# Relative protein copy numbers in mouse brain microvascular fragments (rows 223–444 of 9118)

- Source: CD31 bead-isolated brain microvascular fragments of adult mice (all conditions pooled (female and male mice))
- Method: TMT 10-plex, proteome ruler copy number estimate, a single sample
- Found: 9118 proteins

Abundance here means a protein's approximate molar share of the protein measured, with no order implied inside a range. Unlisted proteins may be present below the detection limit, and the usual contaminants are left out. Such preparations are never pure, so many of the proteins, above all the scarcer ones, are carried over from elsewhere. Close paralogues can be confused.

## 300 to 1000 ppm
Gene name	Name	Annotated in
Acadl	acyl-Coenzyme A dehydrogenase, long-chain	
Acadm	Medium-chain specific acyl-CoA dehydrogenase, mitochondrial	mitochondrion
Acadvl	Very long-chain specific acyl-CoA dehydrogenase, mitochondrial	mitochondrion
Acat1	Acetyl-CoA acetyltransferase, mitochondrial	mitochondrion
Aco1	Cytoplasmic aconitate hydratase	cytoplasm and cytosol
Actr2	Actin-related protein 2	cytoplasm and cytoskeleton
Adh5	Alcohol dehydrogenase class-3	cytoplasm
Adk	Adenosine kinase	nucleus and cytoplasm
Ahcy	Adenosylhomocysteinase	cytoplasm and melanosome
Akr1a1	Aldo-keto reductase family 1 member A1	cytoplasm and cytosol
Akr7a2	Aflatoxin B1 aldehyde reductase member 2	mitochondrion and Golgi
Anxa11	Annexin A11	cytoplasm and melanosome
Anxa4	Annexin A4	zymogen granule membrane
Anxa7	Annexin A7	
Ap2m1	adaptor-related protein complex 2, mu 1 subunit	
Ap2s1	AP-2 complex subunit sigma	cell membrane and membrane
Arf5	ADP-ribosylation factor 5	Golgi and cytoplasm
Arf6	ADP-ribosylation factor 6	cytoplasm and cytosol
Arhgap1	Rho GTPase-activating protein 1	cytoplasm
Arhgdib	Rho GDP-dissociation inhibitor 2	cytoplasm and cytosol
Arpc5	Actin-related protein 2/3 complex subunit 5	cytoplasm and cytoskeleton
Asah1	Acid ceramidase	lysosome and secreted
Atl3	Atlastin-3	endoplasmic reticulum
Atp1a2	Sodium/potassium-transporting ATPase subunit alpha-2	membrane and cell membrane
Atp1b3	Sodium/potassium-transporting ATPase subunit beta-3	apical cell membrane and basolateral cell membrane
Atp5f1d	ATP synthase F(1) complex subunit delta, mitochondrial	mitochondrion
Atp5g2	ATP synthase, H+ transporting, mitochondrial F0 complex, subunit C2 (subunit 9)	
Atp5po	ATP synthase peripheral stalk subunit OSCP, mitochondrial	mitochondrion
Banf1	Barrier-to-autointegration factor	nucleus and chromosome
Blvrb	Flavin reductase (NADPH)	cytoplasm
Cad	carbamoyl-phosphate synthetase 2, aspartate transcarbamylase, and dihydroorotase	
Calm3	calmodulin 3	
Cap1	Adenylyl cyclase-associated protein 1	cell membrane
Capn2	Calpain-2 catalytic subunit	cytoplasm and cell membrane
Capns1	Calpain small subunit 1	cytoplasm and cell membrane
Capza1	capping actin protein of muscle Z-line subunit alpha 1	
Cbx3	chromobox 3	
Cct3	T-complex protein 1 subunit gamma	cytoplasm
Cisd1	CDGSH iron-sulfur domain-containing protein 1	mitochondrion
Clic5	Chloride intracellular channel protein 5	Golgi and cytoplasm
Cnp	2',3'-cyclic-nucleotide 3'-phosphodiesterase	membrane and melanosome
Coro1a	Coronin-1A	cytoplasm and cytoskeleton
Coro1c	Coronin-1C	cell membrane and cell projection
Cox4i1	Cytochrome c oxidase subunit 4 isoform 1, mitochondrial	mitochondrion
Cox5a	Cytochrome c oxidase subunit 5A, mitochondrial	mitochondrion
Crip2	Cysteine-rich protein 2	
Cs	Citrate synthase, mitochondrial	mitochondrion
Dad1	Dolichyl-diphosphooligosaccharide--protein glycosyltransferase subunit DAD1	endoplasmic reticulum
Ddx5	DEAD box helicase 5	
Des	Desmin	cytoplasm and myofibril
Dld	Dihydrolipoyl dehydrogenase, mitochondrial	mitochondrion and nucleus
Dlst	Dihydrolipoyllysine-residue succinyltransferase component of 2-oxoglutarate dehydrogenase complex, mitochondrial	mitochondrion and nucleus
Dnajb11	DnaJ homolog subfamily B member 11	endoplasmic reticulum
Dnajc5	DnaJ homolog subfamily C member 5	cytoplasm and cytosol
Dnajc8	DnaJ homolog subfamily C member 8	nucleus
Dusp3	Dual specificity protein phosphatase 3	nucleus and cytoplasm
Eci1	Enoyl-CoA delta isomerase 1, mitochondrial	mitochondrion
Eef1g	Elongation factor 1-gamma	
Eef2	Elongation factor 2	cytoplasm and nucleus
Ehd4	EH domain-containing protein 4	early endosome membrane and recycling endosome membrane
Eif4a1	Eukaryotic initiation factor 4A-I	cytoplasm and perinuclear region
Epdr1	Mammalian ependymin-related protein 1	lysosome and secreted
Erlin2	Erlin-2	endoplasmic reticulum
Esam	Endothelial cell-selective adhesion molecule	cell junction and adherens junction
Esd	S-formylglutathione hydrolase	cytoplasm and cytoplasmic vesicle
Esyt1	Extended synaptotagmin-1	endoplasmic reticulum and cell membrane
Esyt2	Extended synaptotagmin-2	cell membrane and endoplasmic reticulum
Ezr	Ezrin	apical cell membrane and cell projection
F11r	Junctional adhesion molecule A	cell junction and tight junction
Fabp5	Fatty acid-binding protein 5	cytoplasm and nucleus
Fkbp1a	Peptidyl-prolyl cis-trans isomerase FKBP1A	cytoplasm and cytosol
Flna	filamin, alpha	
Fmo1	Flavin-containing monooxygenase 1	endoplasmic reticulum
Gatd3	Glutamine amidotransferase-like class 1 domain-containing protein 3, mitochondrial	mitochondrion
Glod4	Glyoxalase domain-containing protein 4	mitochondrion
Glul	Glutamine synthetase	cytoplasm and cytosol
Gng5	Guanine nucleotide-binding protein G(I)/G(S)/G(O) subunit gamma-5	cell membrane
Got2	Aspartate aminotransferase, mitochondrial	mitochondrion and cell membrane
Gstp1	Glutathione S-transferase P 1	cytoplasm and mitochondrion
Hadhb	Trifunctional enzyme subunit beta, mitochondrial	mitochondrion and endoplasmic reticulum
Hdgf	heparin binding growth factor	
Hint1	Adenosine 5'-monophosphoramidase HINT1	cytoplasm and nucleus
Hnrnpc	Heterogeneous nuclear ribonucleoproteins C1/C2	nucleus
Hp1bp3	Heterochromatin protein 1-binding protein 3	nucleus and chromosome
Hsd17b11	Estradiol 17-beta-dehydrogenase 11	endoplasmic reticulum and lipid droplet
Hsd17b12	Very-long-chain 3-oxoacyl-CoA reductase	endoplasmic reticulum
Hsp90aa1	Heat shock protein HSP 90-alpha	nucleus and cytoplasm
Hspa9	Stress-70 protein, mitochondrial	mitochondrion and nucleus
Hspb8	Heat shock protein beta-8	cytoplasm and nucleus
Hspd1	60 kDa heat shock protein, mitochondrial	mitochondrion
Hspe1	10 kDa heat shock protein, mitochondrial	mitochondrion
Icam2	Intercellular adhesion molecule 2	membrane and cell projection
Idh2	Isocitrate dehydrogenase [NADP], mitochondrial	mitochondrion
Ifitm2	Interferon-induced transmembrane protein 2	cell membrane and lysosome
Ifitm3	Interferon-induced transmembrane protein 3	cell membrane and late endosome membrane
Ilf3	Interleukin enhancer-binding factor 3	nucleus and nucleolus
Ilk	Scaffold protein ILK	cell junction and focal adhesion
Iqgap1	Ras GTPase-activating-like protein IQGAP1	cell membrane and nucleus
Isg15	Ubiquitin-like protein ISG15	cytoplasm and secreted
Itga1	Integrin alpha-1	membrane
Itih1	Inter-alpha-trypsin inhibitor heavy chain H1	secreted
Jpt2	Jupiter microtubule associated homolog 2	cytoplasm and nucleus
Kras	GTPase KRas	cell membrane and endomembrane system
Lbr	Delta(14)-sterol reductase LBR	nucleus and cytoplasm
Lsm2	U6 snRNA-associated Sm-like protein LSm2	nucleus
Lsm8	U6 snRNA-associated Sm-like protein LSm8	nucleus
Lta4h	Leukotriene A-4 hydrolase	cytoplasm
Ly6c1	lymphocyte antigen 6 complex, locus C1	
M6pr	Cation-dependent mannose-6-phosphate receptor	lysosome
Macroh2a2	Core histone macro-H2A.2	nucleus and chromosome
Magoh	Protein mago nashi homolog	nucleus and cytoplasm
Maob	Amine oxidase [flavin-containing] B	mitochondrion
Mapk3	Mitogen-activated protein kinase 3	cytoplasm and nucleus
Mesd	LRP chaperone MESD	endoplasmic reticulum
Mtco2	Cytochrome c oxidase subunit 2	mitochondrion
Mtpn	Myotrophin	cytoplasm and nucleus
Mydgf	Myeloid-derived growth factor	secreted and endoplasmic reticulum
Myl1	Myosin light chain 1/3, skeletal muscle isoform	
Nampt	Nicotinamide phosphoribosyltransferase	nucleus and cytoplasm
Ncl	Nucleolin	nucleus and nucleolus
Ndufs6	NADH dehydrogenase [ubiquinone] iron-sulfur protein 6, mitochondrial	mitochondrion
Nid1	Nidogen-1	secreted and extracellular space
Nono	Non-POU domain-containing octamer-binding protein	nucleus and nucleolus
Nutf2	Nuclear transport factor 2	cytoplasm and cytosol
Ocln	Occludin	cell membrane and cell junction
Oxct1	Succinyl-CoA:3-ketoacid coenzyme A transferase 1, mitochondrial	mitochondrion
Park7	Parkinson disease protein 7 homolog	cell membrane and cytoplasm
Parva	Alpha-parvin	cell junction and focal adhesion
Parvb	Beta-parvin	cell junction and focal adhesion
Pcbp1	Poly(rC)-binding protein 1	nucleus and cytoplasm
Pdha1	Pyruvate dehydrogenase E1 component subunit alpha, somatic form, mitochondrial	mitochondrion
Pdia6	protein disulfide isomerase associated 6	
Pgam1	Phosphoglycerate mutase 1	
Phb1	Prohibitin 1	mitochondrion and nucleus
Phb2	Prohibitin-2	mitochondrion and cytoplasm
Phf5a	PHD finger-like domain-containing protein 5A	nucleus
Pitpna	Phosphatidylinositol transfer protein alpha isoform	cytoplasm and nucleus
Pnp	purine-nucleoside phosphorylase	
Polr2h	DNA-directed RNA polymerases I, II, and III subunit RPABC3	nucleus and nucleolus
Ppp2r1a	Serine/threonine-protein phosphatase 2A 65 kDa regulatory subunit A alpha isoform	cytoplasm and nucleus
Ppp3r1	Calcineurin subunit B type 1	cytoplasm and cytosol
Prdx4	Peroxiredoxin-4	cytoplasm and endoplasmic reticulum
Prdx5	Peroxiredoxin-5, mitochondrial	mitochondrion and cytoplasm
Prxl2a	Peroxiredoxin-like 2A	cytoplasm and secreted
Psma4	Proteasome subunit alpha type-4	cytoplasm and nucleus
Psma5	Proteasome subunit alpha type-5	cytoplasm and nucleus
Psmb2	Proteasome subunit beta type-2	cytoplasm and nucleus
Psmb7	Proteasome subunit beta type-7	cytoplasm and nucleus
Psme1	proteasome (prosome, macropain) activator subunit 1 (PA28 alpha)	
Psme2	proteasome (prosome, macropain) activator subunit 2 (PA28 beta)	
Ptma	Prothymosin alpha	nucleus
Ptms	Parathymosin	
Rab18	Ras-related protein Rab-18	endoplasmic reticulum and Golgi
Rab1b	Ras-related protein Rab-1B	cytoplasm and membrane
Rab2a	Ras-related protein Rab-2A	endoplasmic reticulum and melanosome
Rab8a	Ras-related protein Rab-8A	cell membrane and Golgi
Rac1	Ras-related C3 botulinum toxin substrate 1	cell membrane and melanosome
Rap1b	Ras-related protein Rap-1b	cell membrane and cytoplasm
Rbbp4	Histone-binding protein RBBP4	nucleus and chromosome
Rbp1	Retinol-binding protein 1	cytoplasm and lipid droplet
Rdx	Radixin	cell membrane and cytoplasm
Rheb	GTP-binding protein Rheb	endomembrane system and lysosome
Rhoa	Transforming protein RhoA	cell membrane and cytoplasm
Rhog	Rho-related GTP-binding protein RhoG	cell membrane
Rpl10	ribosomal protein L10	
Rpl10a	ribosomal protein L10A	
Rpl15	Large ribosomal subunit protein eL15	cytoplasm
Rpl22	Large ribosomal subunit protein eL22	cytoplasm
Rpl31	Large ribosomal subunit protein eL31	cytoplasm
Rpl35a	Large ribosomal subunit protein eL33	cytoplasm
Rpl36	Large ribosomal subunit protein eL36	cytoplasm and cytosol
Rpl38	Large ribosomal subunit protein eL38	cytoplasm
Rpl7	Large ribosomal subunit protein uL30	cytoplasm
Rpl7a	Large ribosomal subunit protein eL8	cytoplasm
Rplp2	Large ribosomal subunit protein P2	
Rpn1	Dolichyl-diphosphooligosaccharide--protein glycosyltransferase subunit 1	endoplasmic reticulum
Rpn2	Dolichyl-diphosphooligosaccharide--protein glycosyltransferase subunit 2	endoplasmic reticulum
Rps11	Small ribosomal subunit protein uS17	cytoplasm and nucleus
Rps13	Small ribosomal subunit protein uS15	cytoplasm and nucleus
Rps17	Small ribosomal subunit protein eS17	cytoplasm and nucleus
Rps20	Small ribosomal subunit protein uS10	cytoplasm
Rps23	Small ribosomal subunit protein uS12	cytoplasm and cytosol
Rps25	Small ribosomal subunit protein eS25	cytoplasm
Rsu1	Ras suppressor protein 1	
S100a10	Protein S100-A10	
S100a11	Protein S100-A11	cytoplasm and nucleus
Sdha	Succinate dehydrogenase [ubiquinone] flavoprotein subunit, mitochondrial	mitochondrion
Septin11	septin 11	
Serpinb6a	serine (or cysteine) peptidase inhibitor, clade B, member 6a	
Serpinb9	serine (or cysteine) peptidase inhibitor, clade B, member 9	
Sfpq	Splicing factor, proline- and glutamine-rich	nucleus and cytoplasm
Sfxn3	Sideroflexin-3	mitochondrion
Skp1	S-phase kinase-associated protein 1	
Slc25a1	Tricarboxylate transport protein, mitochondrial	mitochondrion
Snrnp70	U1 small nuclear ribonucleoprotein 70 kDa	nucleus and nucleoplasm
Snrpd1	Small nuclear ribonucleoprotein Sm D1	cytoplasm and cytosol
Snrpd2	Small nuclear ribonucleoprotein Sm D2	cytoplasm and cytosol
Snrpd3	Small nuclear ribonucleoprotein Sm D3	cytoplasm and cytosol
Sod2	Superoxide dismutase [Mn], mitochondrial	mitochondrion
Srsf7	serine and arginine-rich splicing factor 7	
Ssb	Lupus La protein homolog	nucleus
St13	Hsc70-interacting protein	cytoplasm
Stom	Stomatin	cell membrane and cytoplasm
Sucla2	Succinate--CoA ligase [ADP-forming] subunit beta, mitochondrial	mitochondrion
Tardbp	TAR DNA binding protein	
Tf	Serotransferrin	secreted
Thy1	thymus cell antigen 1, theta	
Tln1	Talin-1	cell projection and ruffle membrane
Tmem109	Voltage-gated monoatomic cation channel TMEM109	nucleus and endoplasmic reticulum
Tufm	Elongation factor Tu, mitochondrial	mitochondrion
Uba1	Ubiquitin-like modifier-activating enzyme 1	cytoplasm and mitochondrion
Ube2l3	Ubiquitin-conjugating enzyme E2 L3	nucleus and cytoplasm
Uchl1	Ubiquitin carboxyl-terminal hydrolase isozyme L1	cytoplasm and endoplasmic reticulum
Uqcrc2	Cytochrome b-c1 complex subunit 2, mitochondrial	mitochondrion
Vat1	Synaptic vesicle membrane protein VAT-1 homolog	cytoplasm and mitochondrion
Vcp	Transitional endoplasmic reticulum ATPase	cytoplasm and cytosol
Vps18	Vacuolar protein sorting-associated protein 18 homolog	late endosome membrane and lysosome
Vsnl1	Visinin-like protein 1	
Vta1	Vacuolar protein sorting-associated protein VTA1 homolog	cytoplasm and endosome membrane
Wdr1	WD repeat-containing protein 1	cytoplasm and cytoskeleton
Ykt6	Synaptobrevin homolog YKT6	cytoplasm and cytosol
Ywhag	14-3-3 protein gamma	cytoplasm and cytosol